## MACROD2 (ADP-ribose glycohydrolase MACROD2), Homo sapiens

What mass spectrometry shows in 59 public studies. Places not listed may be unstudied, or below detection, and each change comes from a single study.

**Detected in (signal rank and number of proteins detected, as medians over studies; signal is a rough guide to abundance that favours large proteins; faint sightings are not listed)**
- hippocampal graft (Homo sapiens with Mus musculus)	no. 1900 of 7600 (1 study)
- dorsolateral prefrontal cortex	no. 1400 of 2800 (1 study)
- cerebral organoids	no. 2400 of 6900 (2 studies, 1700 to 3100)
- cortical organoids	no. 2300 of 6100 (1 study)
- subcutaneous adipose tissue	no. 1900 of 3900 (1 study)
- mammary xenograft tumor (Homo sapiens with Mus musculus)	no. 2800 of 8100 (1 study)
- premotor cortex	no. 1900 of 3700 (1 study)
- cerebral cortex	no. 2400 of 5600 (3 studies, 2000 to 2500)
- frontal cortex	no. 2000 of 4100 (3 studies, 1800 to 2300)
- telencephalic organoids	no. 2500 of 5900 (1 study)
- hippocampus	no. 2200 of 4200 (3 studies, 2000 to 3300)
- cerebellum	no. 1900 of 3300 (1 study)
- WaGa cells (Homo sapiens with Merkel cell polyomavirus)	no. 2300 of 4200 (1 study)
- skin	no. 2800 of 5200 (1 study)
- PeTa cells	no. 2500 of 3700 (1 study)
- iPSC-derived neurons	no. 3400 of 6900 (3 studies, 3000 to 4000)
- iPSC-derived midbrain dopaminergic neurons	no. 3400 of 6800 (2 studies, 3200 to 3600)
- prefrontal cortex	no. 3000 of 5100 (2 studies, 820 to 5300)
- neurons	no. 3300 of 5800 (1 study)
- perirhinal cortex	no. 3200 of 4900 (1 study)
- white matter	no. 3300 of 5200 (2 studies, 2400 to 4200)
- CA1 region of hippocampus	no. 3400 of 5300 (1 study)
- differentiated neural progenitor cells	no. 3600 of 5900 (1 study)
- entorhinal cortex	no. 3300 of 4800 (1 study)
- neural progenitor cells	no. 3700 of 5700 (1 study)
- double-positive cells	no. 3700 of 5800 (1 study)
- VCaP cells	no. 4200 of 7100 (1 study)
- bone marrow mesenchymal stromal cells	no. 4000 of 5800 (1 study)
- thoracic aorta	no. 4400 of 6800 (1 study)
- iPSC-derived dopaminergic neurons	no. 5000 of 8800 (1 study)
- choroid plexus organoids	no. 4300 of 6300 (1 study)
- Merkel cell carcinoma xenograft tumor (Homo sapiens with Mus musculus)	no. 5700 of 11000 (1 study)
- induced neurons	no. 5100 of 7600 (3 studies, 4000 to 5100)
- MCF7 cells	no. 5300 of 7800 (1 study)
- HFFF-TERT fibroblasts (Homo sapiens with Human betaherpesvirus 5)	no. 5300 of 7800 (1 study)

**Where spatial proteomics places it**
- cytosol (UniProt gives nucleus)	iNeurons

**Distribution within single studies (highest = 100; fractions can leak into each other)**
- MCF7 cells 100, HCC1187 cells 65, SK-BR-3 cells 63, HCC1569 cells 29, down to HCC1954 cells 14
- HCC1143 cells 100, MCF7 cells 83, HCC1419 cells 69, CAL-51 cells 30, down to MDA-MB-157 cells 9
- MDA-MB-453 cells 100, HCC1599 cells 30, HCC2157 cells 26, MDA-MB-468 cells 26, down to MDA-MB-231 cells 17
- Kasumi-2 cells 100, NALM-16 cells 82, KOPN-8 cells 71, 697 cells 69, down to ALL-SIL cells 2

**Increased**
- 10-week cortical organoids differentiated from human induced pluripotent stem cells vs human induced pluripotent stem cells (UCLiOO017-A-1 line) | cortical organoids (IDMA medium) vs undifferentiated iPSCs | quantified only in IDMA organoid (n=3)
- 10-week cortical organoids differentiated from human induced pluripotent stem cells vs human induced pluripotent stem cells (UCLiOO017-A-1 line) | cortical organoids (BrainPhys medium) vs undifferentiated iPSCs | quantified only in BrainPhys organoid (n=3)
- human neural stem cells differentiated in culture for 14 days vs human neural stem cells in culture | 14 days of differentiation (PBS) vs undifferentiated | 1.7x (n=3)
- human iPSC-derived cells carrying doxycycline-inducible NGN2, cultured feeder-free | day 7 of neuronal induction vs undifferentiated iPSCs | quantified only in Day 7 neurons (n=3)
- human iPSC-derived cells carrying doxycycline-inducible NGN2, cultured feeder-free | day 14 of neuronal induction vs undifferentiated iPSCs | quantified only in Day 14 neurons (n=3)
- human KOLF2.1J iPSCs differentiated into neurons in culture | day 14 of neuronal differentiation vs undifferentiated iPSCs | quantified only in day 14 (n=5)
- human KOLF2.1J iPSCs differentiated into neurons in culture | day 21 of neuronal differentiation vs undifferentiated iPSCs | quantified only in day 21 (n=5)
- human KOLF2.1J iPSCs differentiated into neurons in culture | day 28 of neuronal differentiation vs undifferentiated iPSCs | quantified only in day 28 (n=5)
- human LUHMES cells differentiated towards neurons in culture | day 15 of differentiation vs day 0, wild type | quantified only in WT day 15 (n=3)
- early-stage non-small cell lung cancer tumours | large cell neuroendocrine carcinoma vs adenocarcinoma | 2.5x (n=10)
- human PC3 cells | compound T (48 h) vs DMSO | 2.5x (n=3)
- human ReNcell neural stem cells differentiated into neurons | day 3 vs day 0 of neuronal induction, 2D culture | 2.6x (n=2)
- human ReNcell neural stem cells differentiated into neurons | day 8 vs day 0 of neuronal induction, 2D culture | 6x (n=2)
- human ReNcell neural stem cells differentiated into neurons | day 18 vs day 0 of neuronal induction, 2D culture | 7.6x (n=2)
- human ReNcell neural stem cells differentiated into neurons | day 3 vs day 0 of neuronal induction, 3D culture | 1.9x (n=2); this study has 2 more such comparisons
- in vitro differentiated human SGBS adipocytes | 10 µM TBBPS vs DMSO (4 days) | 1.5x (n=4)
- human pluripotent stem cells differentiating into cerebral organoids | 4 days vs 0 min of differentiation | 3.2x (n=4)
- human pluripotent stem cells differentiating into cerebral organoids | 8 days vs 0 min of differentiation | 4x (n=4)

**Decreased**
- human Calu-3 lung adenocarcinoma cells | ancestral SARS-CoV-2 (3 days) vs not infected | 1.4x (n=3)
- human Calu-3 lung adenocarcinoma cells | alpha variant SARS-CoV-2 (3 days) vs not infected | 1.3x (n=3)
- laser-microdissected epithelial cells from human fallopian tube lesions and high-grade serous carcinoma | invasive carcinoma vs FOXJ1-negative epithelium | 1.6x (n=6)
- human induced pluripotent stem cells 201B7 vs human dermal fibroblasts HDF1388 in culture | iPSC 201B7 vs parental dermal fibroblasts | quantified only in Fibroblasts (n=3)
- human induced pluripotent stem cells differentiated into keratinocytes in culture | passage 0 vs day 17 of differentiation | 2.7x (n=5)
- human KASUMI-10 acute lymphoblastic leukemia cells | triciribine (24 h) vs DMSO (24 h) | 1.6x (n=4)
- human KGN granulosa tumor cells | PUM2 siRNA vs non-targeting siRNA | 1.9x (n=3)
- hSYN1::dTomato-positive cells FACS-sorted from telencephalic organoids grown from human H9 dual reporter stem cells | day 120 vs day 40 in hSYN1::dTomato+ neurons | 1.7x (n=3)

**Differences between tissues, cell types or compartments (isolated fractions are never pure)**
- extracellular vesicles isolated by density gradient from postmortem brain tissue of individuals with Alzheimer's disease | density fraction 4 (endo-lysosomal-enriched EVs) vs fraction 1 (plasma membrane-enriched EVs) | 2.1x lower (n=8)
- extracellular vesicles isolated by density gradient from postmortem brain tissue of individuals with Alzheimer's disease | density fraction 8 vs fraction 1 | 3.8x lower (n=5)
- Homo sapiens | hSYN1::dTomato+ neurons vs SOX2::EGFP+ progenitors at day 60 | 1.8x higher (n=3)
- Homo sapiens | hSYN1::dTomato+ neurons vs SOX2::EGFP+ progenitors at day 90 | 1.8x higher (n=3)